# Homo sapiens CLSTN2 Calsyntenin-2 [Q9H4D0]

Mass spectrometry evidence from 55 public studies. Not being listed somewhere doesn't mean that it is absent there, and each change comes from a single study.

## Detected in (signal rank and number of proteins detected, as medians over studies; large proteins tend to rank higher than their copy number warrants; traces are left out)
- NP/inner annulus fibrosus [rank 280 of 990 (1 study)]
- inner annulus fibrosus [rank 280 of 970 (1 study)]
- nucleus pulposus [rank 300 of 830 (1 study)]
- vitreous humor [rank 290 of 650 (2 studies, 270 to 310)]
- aqueous humor [rank 390 of 780 (5 studies, 180 to 470)]
- cerebrospinal fluid [rank 510 of 1100 (11 studies, middle half 340 to 640)]
- outer annulus fibrosus [rank 920 of 1500 (1 study)]
- mammary xenograft tumor (Homo sapiens with Mus musculus) [rank 2400 of 8100 (1 study)]
- NCI-H660 cells [rank 3000 of 9500 (1 study)]
- iPSC-derived myoblasts [rank 2500 of 5700 (1 study)]
- cerebral organoids [rank 2600 of 4400 (2 studies, 1800 to 3400)]
- iPSC-derived neural cells [rank 4500 of 8300 (1 study)]
- prefrontal cortex [rank 4600 of 8500 (1 study)]
- sperm [rank 4100 of 6800 (2 studies, 3000 to 5300)]
- breast [rank 5100 of 7300 (1 study)]

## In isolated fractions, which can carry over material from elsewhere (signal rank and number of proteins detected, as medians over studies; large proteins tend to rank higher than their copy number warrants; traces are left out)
- Kelly cells, culture medium [rank 12 of 690 (1 study)]
- NB-19 cells, culture medium [rank 31 of 750 (1 study)]
- RPE-1 cells, culture medium [rank 45 of 410 (1 study)]
- iPSC-derived astrocytes, culture medium [rank 140 of 3100 (1 study)]
- SW480 cells, culture medium [rank 210 of 3700 (2 studies, 150 to 260)]
- DiFi cells, supermeres [rank 120 of 1100 (2 studies, 51 to 190)]
- mesenchymal stromal cells, extracellular vesicles [rank 210 of 2200 (1 study)]
- NCI-H2081 cells, culture medium [rank 170 of 1400 (1 study)]
- keratinocytes, culture medium [rank 170 of 1200 (1 study)]
- MCF-7 cells, extracellular vesicles [rank 260 of 2000 (1 study)]
- cerebrospinal fluid, extracellular vesicles [rank 240 of 1300 (1 study)]
- cerebral organoids, extracellular vesicles [rank 240 of 1300 (1 study)]
- HCC4018 cells, culture medium [rank 270 of 1500 (1 study)]
- dental pulp stem cells, culture medium [rank 370 of 2300 (1 study)]
- DiFi cells, extracellular nanoparticles [rank 350 of 1300 (1 study)]
- cerebrospinal fluid, bead-enriched fraction [rank 410 of 1500 (1 study)]
- myotubes, culture medium [rank 590 of 2500 (1 study)]
- HBEC34-KT cells, culture medium [rank 1100 of 5000 (1 study)]

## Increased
- human hiPSC-derived Ngn2-induced neurons vs human hiPSCs | Ngn2-induced neurons (18 days) vs hiPSCs | 7.3× (n=2)
- human KOLF2.1J iPSCs differentiated into neurons in culture | day 7 of neuronal differentiation vs undifferentiated iPSCs | 1.7× (n=5)
- human KOLF2.1J iPSCs differentiated into neurons in culture | day 10 of neuronal differentiation vs undifferentiated iPSCs | 2.8× (n=5)
- human KOLF2.1J iPSCs differentiated into neurons in culture | day 14 of neuronal differentiation vs undifferentiated iPSCs | 2.8× (n=5)
- human KOLF2.1J iPSCs differentiated into neurons in culture | day 21 of neuronal differentiation vs undifferentiated iPSCs | 5.8× (n=5)
- human KOLF2.1J iPSCs differentiated into neurons in culture | day 28 of neuronal differentiation vs undifferentiated iPSCs | 9× (n=5)
- culture medium of human kidney PDGFRβ+ mesenchymal cells | TGF-β1 (48 h) vs untreated | 1.3× (n=3)
- culture medium of human kidney PDGFRβ+ mesenchymal cells | TGF-β1 (72 h) vs untreated | 1.6× (n=3)
- culture medium of human kidney PDGFRβ+ mesenchymal cells | TGF-β1 (96 h) vs untreated | 1.6× (n=3)
- human MCF7 breast cancer cells | long-term estrogen-deprived (LTED) vs parental, both serum-starved and unstimulated | quantified only in LTED 0 min (n=3)
- human RPE1 cells arrested in G1 with palbociclib | palbociclib 6 days vs 2 days | 2.4× (n=3)
- human RPE1 cells arrested in G1 with palbociclib | palbociclib alone (enlarged) vs palbociclib plus Torin1 for 6 days | 1.9× (n=3)
- human RPE1 cells arrested in G1 with palbociclib | enlarged cells vs contact-inhibited cells, both in palbociclib for 6 days | 2.1× (n=3)
- retinoic acid-differentiated human SH-SY5Y neuroblastoma cells | BCH-HSP-C01 vs DMSO vehicle, in AP4B1 knockout cells | 2.2× (n=6)
- human UM-Chor1 chordoma cells expressing Cas9 | TBXT-inhibiting DARPin D4 vs control DARPin E3_5, both with non-targeting sgRNA | quantified only in TBXT inhibition (n=3)

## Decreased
- surgically resected breast tissue from patients with triple-negative breast cancer | triple-negative breast tumor vs matched adjacent non-tumor tissue | 2.5× (n=9)
- human FreeStyle 293-F (HEK293) suspension cells | AAV5 triple transfection (72 h) vs mock transfection | 1.6× (n=3)
- extracellular vesicles secreted by human MOLM-14 acute myeloid leukemia cells | 10 nM crenolanib plus 50 nM HPI-1 vs DMSO control | 2.9× (n=3)
- human SW620 colorectal adenocarcinoma cells vs human SW480 colorectal adenocarcinoma cells | SW620 vs SW480 cells | 1.6× (n=3)

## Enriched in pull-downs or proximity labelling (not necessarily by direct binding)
- culture medium of human 293T cells | biotinylated glycoproteins vs non-biotinylated background, parental cells | quantified only in PAR secretome (n=4)

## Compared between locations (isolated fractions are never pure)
- conditioned medium of human DiFi colorectal cancer cells | exomeres vs extracellular vesicle pellet, 2D culture | 11× higher (n=3)
- conditioned medium of human DiFi colorectal cancer cells | supermeres vs extracellular vesicle pellet, 2D culture | 24× higher (n=3)
- conditioned medium of human DiFi colorectal cancer cells | supermeres vs extracellular vesicle pellet, 3D culture | 2.1× higher (n=3)